== Homo sapiens ITIH4 (Inter-alpha-trypsin inhibitor heavy chain H4) (entries 1 to 160 of 320) ==

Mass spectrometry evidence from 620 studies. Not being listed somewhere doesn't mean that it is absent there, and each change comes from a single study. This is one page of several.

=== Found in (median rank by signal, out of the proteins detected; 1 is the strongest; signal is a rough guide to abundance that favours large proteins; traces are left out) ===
- surgical drain fluid | rank 29 of 1700 (1 study)
- mural thrombus | rank 35 of 1700 (1 study)
- aortic valve | rank 54 of 3800 (1 study)
- drain fluid | rank 38 of 1500 (1 study)
- urine | rank 26 of 700 (16 studies, middle half 17 to 36)
- amniotic fluid | rank 52 of 1700 (2 studies, 43 to 60)
- pleura | rank 96 of 5500 (1 study)
- exhaled breath condensate | rank 23 of 270 (1 study)
- blood | rank 49 of 950 (3 studies, 23 to 500)
- synovial membrane | rank 130 of 7000 (1 study)
- sonicate fluid | rank 70 of 1900 (2 studies, 62 to 79)
- exhaled breath condensate (Homo sapiens with Mycobacterium tuberculosis) | rank 26 of 240 (1 study)
- wound fluid | rank 46 of 750 (1 study)
- follicular fluid | rank 42 of 590 (2 studies, 29 to 55)
- intervertebral disc | rank 65 of 1400 (1 study)
- bile | rank 80 of 2000 (2 studies, 68 to 91)
- gingival crevicular fluid (Homo sapiens with microbial community) | rank 88 of 2500 (1 study)
- mitral valve | rank 80 of 1900 (2 studies, 50 to 110)
- intervertebral disc (Homo sapiens with Mycobacterium tuberculosis) | rank 73 of 1400 (1 study)
- nasal secretions | rank 75 of 1400 (1 study)
- blood serum | rank 36 of 310 (36 studies, middle half 28 to 41)
- synovial fluid | rank 39 of 310 (3 studies, 32 to 42)
- bronchoalveolar lavage fluid | rank 96 of 1800 (5 studies, 59 to 380)
- blood plasma (Homo sapiens with Severe acute respiratory syndrome coronavirus 2) | rank 39 of 290 (1 study)
- blood plasma | rank 40 of 310 (80 studies, middle half 33 to 51)
- kidney perfusate | rank 43 of 310 (1 study)
- uterine fluid | rank 120 of 2400 (1 study)
- carotid atherosclerotic plaque | rank 150 of 3000 (2 studies, 110 to 180)
- aqueous humor | rank 75 of 740 (6 studies, 49 to 180)
- vitreous humor | rank 68 of 600 (4 studies, 48 to 170)
- cerebrospinal fluid (Homo sapiens with Streptococcus pneumoniae) | rank 38 of 160 (1 study)
- bronchoalveolar lavage fluid (Homo sapiens with Severe acute respiratory syndrome coronavirus 2) | rank 81 of 720 (1 study)
- liver perfusate | rank 41 of 170 (1 study)
- cerebrospinal fluid | rank 82 of 680 (34 studies, middle half 62 to 110)
- metastatic pancreatic ductal adenocarcinoma tumor | rank 270 of 7000 (1 study)
- cord blood plasma | rank 40 of 150 (1 study)
- gingival crevicular fluid | rank 100 of 880 (1 study)
- lymph node perfusate | rank 140 of 1500 (1 study)
- carotid artery | rank 130 of 1200 (2 studies, 130 to 140)
- platelet-rich fibrin | rank 57 of 180 (1 study)
- IVF culture medium | rank 41 of 88 (1 study)
- seroma fluid | rank 65 of 210 (1 study)
- breast | rank 240 of 2600 (5 studies, 130 to 460)
- meninges | rank 250 of 2800 (2 studies, 120 to 380)
- subcutaneous adipose tissue | rank 270 of 3100 (4 studies, 200 to 670)
- articular cartilage | rank 310 of 3800 (2 studies, 240 to 380)
- right atrium | rank 370 of 5200 (2 studies, 300 to 440)
- kidney tubulointerstitium | rank 430 of 6800 (1 study)
- cerebral thrombus | rank 120 of 530 (1 study)
- lymph | rank 87 of 250 (1 study)
- skull | rank 360 of 4200 (2 studies, 200 to 510)
- infrarenal aorta | rank 270 of 2300 (1 study)
- thrombus | rank 240 of 1800 (2 studies, 200 to 270)
- femoral artery | rank 350 of 3600 (1 study)
- olfactory mucosa | rank 340 of 3300 (1 study)
- mammary gland | rank 180 of 950 (1 study)
- visceral adipose tissue | rank 280 of 2300 (3 studies, 140 to 290)
- ocular surface | rank 240 of 1600 (1 study)
- ovarian carcinoma | rank 400 of 4400 (1 study)
- coronary artery | rank 180 of 880 (1 study)
- left atrial appendage | rank 290 of 2200 (1 study)
- pancreatic tumor stroma | rank 270 of 1900 (1 study)
- liver metastasis | rank 530 of 7000 (1 study)
- skeletal muscle interstitial fluid | rank 120 of 380 (1 study)
- trigeminal ganglion | rank 310 of 2300 (1 study)
- nasal mucosa | rank 410 of 4000 (1 study)
- sural nerve | rank 200 of 920 (1 study)
- thoracic aorta | rank 550 of 6800 (1 study)
- pancreatic stroma | rank 300 of 2000 (1 study)
- tear fluid | rank 350 of 2700 (6 studies, 180 to 650)
- paraganglioma | rank 400 of 3500 (1 study)
- decidua | rank 300 of 1900 (1 study)
- abdominal aorta | rank 170 of 600 (1 study)
- skin | rank 370 of 2900 (13 studies, middle half 260 to 570)
- left atrium | rank 520 of 5300 (1 study)
- adrenal gland | rank 580 of 6300 (3 studies, 310 to 850)
- arterial media | rank 190 of 670 (1 study)
- CD34+ bone marrow cells | rank 470 of 4100 (1 study)
- lung | rank 410 of 3100 (9 studies, middle half 180 to 780)
- breast milk | rank 160 of 460 (1 study)
- kidney stone | rank 150 of 400 (1 study)
- pancreatic tumor | rank 540 of 5100 (4 studies, 250 to 620)
- glomeruli | rank 470 of 3800 (2 studies, 430 to 520)
- colon submucosa/wall | rank 430 of 3000 (1 study)
- lung tumor | rank 550 of 4700 (5 studies, 270 to 1700)
- skull bone marrow | rank 530 of 4300 (1 study)
- dental pulp | rank 240 of 870 (1 study)
- naive T cells | rank 610 of 5400 (1 study)
- ovarian tumor | rank 720 of 7300 (3 studies, 430 to 910)
- peritoneum | rank 150 of 320 (1 study)
- vertebral bone marrow | rank 250 of 760 (1 study)
- urinary bladder | rank 610 of 4600 (1 study)
- saliva | rank 250 of 780 (6 studies, 130 to 430)
- dermal interstitial fluid | rank 340 of 1300 (1 study)
- vertebra | rank 740 of 5700 (1 study)
- lymph node | rank 440 of 2000 (1 study)
- placenta | rank 440 of 2000 (2 studies, 290 to 590)
- infected red blood cells (Plasmodium falciparum with Homo sapiens) | rank 440 of 1900 (1 study)
- pancreatic ductal adenocarcinoma xenograft (Homo sapiens with Mus musculus) | rank 530 of 2800 (1 study)
- melanoma | rank 790 of 6100 (2 studies, 600 to 970)
- seminal vesicle | rank 430 of 1800 (1 study)
- pelvis | rank 760 of 5400 (1 study)
- thyroid gland | rank 670 of 4100 (2 studies, 450 to 890)
- tear fluid and conjunctival cells | rank 350 of 1100 (1 study)
- tumor | rank 840 of 6200 (1 study)
- left ventricle myocardium | rank 570 of 2700 (3 studies, 480 to 1900)
- pancreatic neuroendocrine neoplasm | rank 930 of 7000 (1 study)
- heart | rank 780 of 4200 (3 studies, 560 to 1200)
- vestibular schwannoma | rank 280 of 530 (1 study)
- blood platelets | rank 630 of 2600 (4 studies, 490 to 1300)
- Merkel cell carcinoma xenograft tumor (Homo sapiens with Mus musculus) | rank 1300 of 11000 (1 study)
- thyroid | rank 560 of 1900 (3 studies, 460 to 560)
- platelets | rank 750 of 3500 (5 studies, 430 to 1600)
- anus | rank 640 of 2600 (1 study)
- metastatic tumor | rank 590 of 2100 (1 study)
- head and neck squamous cell carcinoma tumor | rank 1200 of 9200 (1 study)
- right ventricle myocardium | rank 670 of 2600 (1 study)
- feces (microbial community with Homo sapiens) | rank 520 of 1600 (1 study)
- occipital artery | rank 850 of 4200 (1 study)
- medulloblastoma | rank 1200 of 7700 (2 studies, 820 to 1500)
- colon | rank 880 of 4300 (8 studies, middle half 350 to 1100)
- colon mucosa | rank 820 of 3700 (4 studies, 530 to 990)
- glioblastoma | rank 650 of 2300 (3 studies, 640 to 1100)
- colorectal tumor | rank 880 of 4000 (5 studies, 640 to 1600)
- kidney tubules | rank 980 of 5000 (1 study)
- liver | rank 960 of 4700 (20 studies, middle half 650 to 1500)
- tumor interstitial fluid | rank 680 of 2200 (1 study)
- dermis | rank 610 of 1800 (2 studies, 260 to 960)
- uterosacral ligament | rank 430 of 870 (1 study)
- craniopharyngioma | rank 880 of 3600 (1 study)
- breast tumor | rank 820 of 3100 (8 studies, middle half 490 to 1100)
- anterior lens capsule | rank 1100 of 5500 (1 study)
- glomerulus | rank 600 of 1600 (6 studies, 360 to 1200)
- heart left ventricle | rank 850 of 3100 (5 studies, 580 to 1500)
- left ventricle | rank 1100 of 5000 (5 studies, 720 to 1200)
- temporal artery | rank 1000 of 4200 (1 study)
- oral squamous cell carcinoma | rank 1100 of 4600 (1 study)
- sputum | rank 590 of 1400 (4 studies, 30 to 1000)
- red blood cells | rank 480 of 930 (1 study)
- fibroblastic foci | rank 710 of 2000 (2 studies, 680 to 730)
- melanoma tumor | rank 840 of 2700 (1 study)
- intestine | rank 760 of 2200 (1 study)
- bile duct | rank 870 of 2800 (2 studies, 480 to 1200)
- glioblastoma tumor | rank 930 of 3100 (1 study)
- myocardium | rank 890 of 2800 (1 study)
- liver spheroids | rank 1300 of 5900 (1 study)
- medulloblastoma tumor | rank 1500 of 8300 (1 study)
- exocrine pancreas parenchyma | rank 850 of 2500 (1 study)
- rectal cancer | rank 1100 of 4000 (1 study)
- right atrial appendage | rank 1100 of 3900 (1 study)
- chorionic villi | rank 480 of 770 (1 study)
- muscle-tendon tissue | rank 960 of 3000 (1 study)
- adrenal medulla | rank 870 of 2400 (1 study)
- brain | rank 1400 of 5700 (2 studies, 1100 to 1600)
- kidney cortex | rank 1200 of 4600 (2 studies, 1100 to 1400)
- appendix | rank 810 of 2000 (1 study)
- primary hepatocytes | rank 1400 of 5400 (2 studies, 1400 to 1500)
- ovary | rank 1200 of 3600 (2 studies, 270 to 2100)
- peripheral blood mononuclear cells | rank 1600 of 6300 (3 studies, 790 to 3900)
- soleus muscle | rank 1400 of 4700 (2 studies, 1200 to 1500)